## Salmo salar GSTA3 – glutathione transferase

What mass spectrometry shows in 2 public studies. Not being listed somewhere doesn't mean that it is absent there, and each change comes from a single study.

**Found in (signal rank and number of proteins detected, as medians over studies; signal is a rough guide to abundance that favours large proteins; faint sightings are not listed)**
• skin mucus [rank 590 of 860 (1 study)]
• telencephalon [rank 2500 of 9700 (1 study)]
• medulla oblongata [rank 3800 of 9100 (1 study)]
• optic tectum [rank 4900 of 9400 (1 study)]
• pituitary gland [rank 5100 of 9400 (1 study)]
• cerebellum [rank 5300 of 9300 (1 study)]